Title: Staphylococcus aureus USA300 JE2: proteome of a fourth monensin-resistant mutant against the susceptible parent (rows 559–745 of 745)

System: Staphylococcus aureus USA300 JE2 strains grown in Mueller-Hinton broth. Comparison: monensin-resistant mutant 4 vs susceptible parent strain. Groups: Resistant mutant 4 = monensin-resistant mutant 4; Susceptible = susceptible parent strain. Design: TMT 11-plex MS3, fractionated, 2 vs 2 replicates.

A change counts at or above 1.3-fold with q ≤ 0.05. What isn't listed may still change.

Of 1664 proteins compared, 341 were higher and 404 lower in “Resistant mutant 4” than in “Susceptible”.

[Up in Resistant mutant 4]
Gene name	Protein	Factor	Consistent replicates
SAOUHSC_01819	Putative universal stress protein SAOUHSC_01819	1.4x	2/2
SAOUHSC_02450	PTS system lactose-specific EIICB component	1.4x	2/2
SAOUHSC_02417	Iron-sulfur cluster carrier protein	1.4x	2/2
fabH	Beta-ketoacyl-[acyl-carrier-protein] synthase III	1.4x	2/2
SAOUHSC_00540	dNK domain-containing protein	1.4x	2/2
rsmG	Ribosomal RNA small subunit methyltransferase G	1.4x	2/2
SAOUHSC_01332	CAP domain-containing protein	1.4x	2/2
rplO	Large ribosomal subunit protein uL15	1.4x	2/2
SAOUHSC_01347	Aconitate hydratase	1.4x	2/2
SAOUHSC_01613	2-oxoisovalerate dehydrogenase, E1 component, alpha subunit, putative	1.4x	2/2
SAOUHSC_02670	SHSP domain-containing protein	1.4x	2/2
lacC	Tagatose-6-phosphate kinase	1.4x	2/2
pckA	Phosphoenolpyruvate carboxykinase (ATP)	1.4x	2/2
SAOUHSC_01392	ABC transporter, ATP-binding protein, putative	1.4x	2/2
gcvPB	Probable glycine dehydrogenase (decarboxylating) subunit 2	1.4x	2/2
hisS	Histidine--tRNA ligase	1.3x	2/2
SAOUHSC_00762	Undecaprenyl/decaprenyl-phosphate alpha-N-acetylglucosaminyl 1-phosphate transferase	1.3x	2/2
SAOUHSC_00982	Isochorismate synthase	1.3x	2/2
mutS2	Endonuclease MutS2	1.3x	2/2
SAOUHSC_02464	Lysostaphin	1.3x	2/2
SAOUHSC_00822	Orthopoxovirus protein, PF05708 family	1.3x	2/2
infC	Translation initiation factor IF-3	1.3x	2/2
SAOUHSC_00535	Uncharacterized epimerase/dehydratase SAOUHSC_00535	1.3x	2/2
rpoA	DNA-directed RNA polymerase subunit alpha	1.3x	2/2
rpsG	Small ribosomal subunit protein uS7	1.3x	2/2
SAOUHSC_02430	ABC transporter periplasmic binding protein, putative	1.3x	2/2
SAOUHSC_01137	Noncanonical pyrimidine nucleotidase, YjjG family	1.3x	2/2
rnhC	Ribonuclease HIII	1.3x	2/2
SAOUHSC_01042	Dihydrolipoamide acetyltransferase component of pyruvate dehydrogenase complex	1.3x	2/2
fbp	Fructose-1,6-bisphosphatase class 3	1.3x	2/2
rpsF	Small ribosomal subunit protein bS6	1.3x	2/2
valS	Valine--tRNA ligase	1.3x	2/2
hptR	Transcriptional regulatory protein HptR	1.3x	2/2
rplD	Large ribosomal subunit protein uL4	1.3x	2/2
rplN	Large ribosomal subunit protein uL14	1.3x	2/2
msrR	Regulatory protein MsrR	1.3x	2/2
SAOUHSC_02596	Uncharacterized protein	1.3x	2/2
queG	Epoxyqueuosine reductase	1.3x	2/2
pgcA	Phosphoglucomutase	1.3x	2/2
SAOUHSC_02107	UDP-N-acetylmuramyl tripeptide synthetase, putative	1.3x	2/2
hptS	Sensor protein kinase HptS	1.3x	2/2
ribH	6,7-dimethyl-8-ribityllumazine synthase	1.3x	2/2
hemL2	Glutamate-1-semialdehyde 2,1-aminomutase 2	1.3x	2/2
saeR	Response regulator SaeR	1.3x	2/2
pdhA	Pyruvate dehydrogenase E1 component subunit alpha	1.3x	2/2
SAOUHSC_00801	Protein translocase subunit SecG	1.3x	2/2
ackA	Acetate kinase	1.3x	2/2
parC	DNA topoisomerase 4 subunit A	1.3x	2/2
SAOUHSC_01456	PepSY domain-containing protein	1.3x	2/2
mprF	Phosphatidylglycerol lysyltransferase	1.3x	2/2
adk	Adenylate kinase	1.3x	2/2
ychF	Ribosome-binding ATPase YchF	1.3x	2/2
SAOUHSC_01694	Methyltransf_25 domain-containing protein	1.3x	2/2
SAOUHSC_01270	YlbF family regulator	1.3x	2/2
SAOUHSC_00049	AAA_12 domain-containing protein	1.3x	2/2
SAOUHSC_02909	DHOdehase	1.3x	2/2
SAOUHSC_00717	DM13 domain-containing protein	1.3x	2/2
SAOUHSC_02808	Gluconate kinase	1.3x	2/2
thiI	Probable tRNA sulfurtransferase	1.3x	2/2
SAOUHSC_02587	CAAX prenyl protease 2/Lysostaphin resistance protein A-like domain-containing protein	1.3x	2/2
gcvPA	Probable glycine dehydrogenase (decarboxylating) subunit 1	1.3x	2/2
SAOUHSC_01284	Aminotransferase class I/II-fold pyridoxal phosphate-dependent enzyme	1.3x	2/2

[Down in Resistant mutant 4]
Gene	Protein name	Factor	Consistent replicates
uvrC	UvrABC system protein C	1.5x	2/2
SAOUHSC_00376	Phage protein	1.5x	2/2
SAOUHSC_02747	DUF1801 domain-containing protein	1.5x	2/2
SAOUHSC_00297	MurR/RpiR family transcriptional regulator	1.5x	2/2
SAOUHSC_00850	NifU_N domain-containing protein	1.5x	2/2
SAOUHSC_01153	Pyridoxal phosphate homeostasis protein	1.5x	2/2
SAOUHSC_01593	NUDIX domain protein	1.5x	2/2
SAOUHSC_00137	ABC transporter substrate-binding protein	1.5x	2/2
SAOUHSC_00880	Na+/H+ antiporter family protein	1.5x	2/2
lyrA	Lysostaphin resistance protein A	1.5x	2/2
thiE	Thiamine-phosphate synthase	1.5x	2/2
SAOUHSC_00359	Phosphoglycerate mutase family protein	1.5x	2/2
SAOUHSC_00995	Putative acetyltransferase SAOUHSC_00995	1.5x	2/2
SAOUHSC_02264	Accessory gene regulator protein C	1.5x	2/2
SAOUHSC_00726	AHS1 domain-containing protein	1.5x	2/2
aroK	Shikimate kinase	1.5x	2/2
SAOUHSC_02584	Inositol monophosphatase family protein	1.5x	2/2
SAOUHSC_00434	Transcriptional regulator, lysR family, putative	1.5x	2/2
SAOUHSC_02937	Choline transporter, putative	1.5x	2/2
SAOUHSC_00960	5_nucleotid_C domain-containing protein	1.5x	2/2
SAOUHSC_00729	ABC transporter, ATP-binding protein	1.5x	2/2
SAOUHSC_02636	Transcriptional regulator, MarR family	1.5x	2/2
spx	Global transcriptional regulator Spx	1.5x	2/2
kdpE	Transcriptional regulatory protein KdpE	1.5x	2/2
SAOUHSC_02146	Peptidase C45 hydrolase domain-containing protein	1.5x	2/2
SAOUHSC_00531	M20_dimer domain-containing protein	1.5x	2/2
SAOUHSC_00702	PPC domain-containing protein	1.5x	2/2
SAOUHSC_01427	Probable CtpA-like serine protease	1.5x	2/2
SAOUHSC_02265	Accessory gene regulator protein A	1.5x	2/2
mraY	Phospho-N-acetylmuramoyl-pentapeptide-transferase	1.5x	2/2
SAOUHSC_02618	ABC-2 type transporter transmembrane domain-containing protein	1.5x	2/2
essD	Type VII secretion system protein EssD	1.5x	2/2
SAOUHSC_02268	Sucrose-6-phosphate hydrolase	1.5x	2/2
gtfA	UDP-N-acetylglucosamine--peptide N-acetylglucosaminyltransferase GtfA subunit	1.5x	2/2
SAOUHSC_02445	Zinc-type alcohol dehydrogenase-like protein	1.5x	2/2
SAOUHSC_00854	CNNM transmembrane domain-containing protein	1.5x	2/2
SAOUHSC_01832	Aminotran_5 domain-containing protein	1.5x	2/2
SAOUHSC_00296	ROK family protein	1.5x	2/2
addA	ATP-dependent helicase/nuclease subunit A	1.5x	2/2
kdpD	Sensor histidine kinase KdpD	1.5x	2/2
SAOUHSC_00422	Trans-sulfuration enzyme family protein, putative	1.5x	2/2
SAOUHSC_02737	Epimerase/dehydratase, putative	1.5x	2/2
SAOUHSC_00731	ABC transporter domain protein	1.5x	2/2
SAOUHSC_00482	Septum formation initiator family protein	1.4x	2/2
SAOUHSC_00242	HTH lacI-type domain-containing protein	1.4x	2/2
SAOUHSC_00330	DUF1398 domain-containing protein	1.4x	2/2
SAOUHSC_02802	Fibronectin binding protein B, putative	1.4x	2/2
SAOUHSC_00732	Amino acid ABC transporter, permease protein, putative	1.4x	2/2
murI	Glutamate racemase	1.4x	2/2
SAOUHSC_01721	UPF0297 protein SAOUHSC_01721	1.4x	2/2
SAOUHSC_00847	ABC transporter, ATP-binding protein, putative	1.4x	2/2
SAOUHSC_02529	Glyoxalase-like_dom domain-containing protein	1.4x	2/2
SAOUHSC_02891	HTH tetR-type domain-containing protein	1.4x	2/2
SAOUHSC_02307	bPH_2 domain-containing protein	1.4x	2/2
SAOUHSC_00638	HTH dtxR-type domain-containing protein	1.4x	2/2
SAOUHSC_00881	4HBT domain-containing protein	1.4x	2/2
SAOUHSC_00335	Low temperature requirement protein A	1.4x	2/2
murG	UDP-N-acetylglucosamine--N-acetylmuramyl-(pentapeptide) pyrophosphoryl-undecaprenol N-acetylglucosamine transferase	1.4x	2/2
SAOUHSC_01724	TPR_REGION domain-containing protein	1.4x	2/2
SAOUHSC_01358	AI-2E family transporter	1.4x	2/2
SAOUHSC_02382	DUF393 domain-containing protein	1.4x	2/2
SAOUHSC_02248	N-acetyltransferase domain-containing protein	1.4x	2/2
luxS	S-ribosylhomocysteine lyase	1.4x	2/2
SAOUHSC_01152	Purine nucleoside phosphorylase	1.4x	2/2
SAOUHSC_02619	ABC transporter domain-containing protein	1.4x	2/2
SAOUHSC_02151	Phenol-soluble modulin export ABC transporter permease subunit PmtD	1.4x	2/2
SAOUHSC_02010	Uncharacterized protein	1.4x	2/2
SAOUHSC_01134	DNA-binding protein	1.4x	2/2
SAOUHSC_00466	Putative 4-diphosphocytidyl-2-C-methyl-D-erythritol kinase	1.4x	2/2
SAOUHSC_01630	Rhodanese domain-containing protein	1.4x	2/2
SAOUHSC_01256	Insulinase family protein	1.4x	2/2
SAOUHSC_01158	DivIVA domain-containing protein	1.4x	2/2
SAOUHSC_01732	Iron-sulfur cluster regulator IscR	1.4x	2/2
SAOUHSC_00244	Uncharacterized protein	1.4x	2/2
pth	Peptidyl-tRNA hydrolase	1.4x	2/2
SAOUHSC_00647	ABC transporter ATP-binding protein	1.4x	2/2
SAOUHSC_02323	Cardiolipin synthase	1.4x	2/2
lexA	LexA repressor	1.4x	2/2
murD	UDP-N-acetylmuramoylalanine--D-glutamate ligase	1.4x	2/2
ssaA2	Staphylococcal secretory antigen ssaA2	1.4x	2/2
SAOUHSC_00610	DUF1934 family protein	1.4x	2/2
SAOUHSC_00538	Haloacid dehalogenase-like hydrolase, putative	1.4x	2/2
SAOUHSC_00848	Fe-S cluster assembly protein SufD	1.4x	2/2
trxA	Thioredoxin	1.4x	2/2
SAOUHSC_02003	Putative multidrug export ATP-binding/permease protein SAOUHSC_02003	1.4x	2/2
odhA	2-oxoglutarate dehydrogenase E1 component	1.4x	2/2
SAOUHSC_01180	Lipoprotein	1.4x	2/2
femB	Aminoacyltransferase FemB	1.4x	2/2
xerD	Tyrosine recombinase XerD	1.4x	2/2
SAOUHSC_02259	CN hydrolase domain-containing protein	1.4x	2/2
SAOUHSC_01349	Uncharacterized protein SAOUHSC_01349	1.4x	2/2
SAOUHSC_01054	UPF0637 protein SAOUHSC_01054	1.4x	2/2
hisA	1-(5-phosphoribosyl)-5-[(5-phosphoribosylamino)methylideneamino] imidazole-4-carboxamide isomerase	1.4x	2/2
SAOUHSC_02302	SigmaB regulation protein RsbU, putative	1.4x	2/2
SAOUHSC_01706	Fido domain-containing protein	1.4x	2/2
SAOUHSC_00661	Abhydrolase_3 domain-containing protein	1.3x	2/2
SAOUHSC_02155	HTH gntR-type domain-containing protein	1.3x	2/2
femA	Aminoacyltransferase FemA	1.3x	2/2
SAOUHSC_02301	SigmaB regulation protein RsbU, putative	1.3x	2/2
ctaB	Protoheme IX farnesyltransferase	1.3x	2/2
SAOUHSC_00107	Bifunctional metallophosphatase/5'-nucleotidase	1.3x	2/2
srtA	Sortase A	1.3x	2/2
SAOUHSC_02589	MurR/RpiR family transcriptional regulator	1.3x	2/2
sfnaB	Staphyloferrin A synthase	1.3x	2/2
graS	Sensor histidine kinase GraS	1.3x	2/2
SAOUHSC_02910	Uncharacterized protein	1.3x	2/2
SAOUHSC_00584	LXG domain-containing protein	1.3x	2/2
SAOUHSC_01413	Uncharacterized protein SAOUHSC_01413	1.3x	2/2
guaA	GMP synthase [glutamine-hydrolyzing]	1.3x	2/2
SAOUHSC_01336	UPF0291 protein SAOUHSC_01336	1.3x	2/2
SAOUHSC_00945	Magnesium transporter MgtE	1.3x	2/2
SAOUHSC_01974	AAA_27 domain-containing protein	1.3x	2/2
hssS	Heme sensor protein HssS	1.3x	2/2
mnmA	tRNA-specific 2-thiouridylase MnmA	1.3x	2/2
ezrA	Septation ring formation regulator EzrA	1.3x	2/2
radA	DNA repair protein RadA	1.3x	2/2
SAOUHSC_00668	ABC transporter permease, putative	1.3x	2/2
SAOUHSC_00997	Uncharacterized protein SAOUHSC_00997	1.3x	2/2
SAOUHSC_02546	Molybdenum transport ATP-binding protein ModC, putative	1.3x	2/2
SAOUHSC_01493	30S ribosomal protein S1	1.3x	2/2
SAOUHSC_02664	Transcriptional regulator, putative	1.3x	2/2
essC	Type VII secretion system protein EssC	1.3x	2/2
SAOUHSC_00467	Pur operon repressor	1.3x	2/2
SAOUHSC_01213	YfhO family protein	1.3x	2/2
SAOUHSC_02551	N-acetyltransferase domain-containing protein	1.3x	2/2